== AACS (Acetoacetyl-CoA synthetase) in Macaca fascicularis [Q9N0E1] ==

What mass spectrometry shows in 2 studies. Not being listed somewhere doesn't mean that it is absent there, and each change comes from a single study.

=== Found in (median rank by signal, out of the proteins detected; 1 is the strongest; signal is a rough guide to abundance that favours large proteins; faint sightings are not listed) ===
- liver — #1000 of 4300 (1 study)
- cerebral cortex — #2700 of 5300 (1 study)
- spinal cord — #2700 of 5200 (1 study)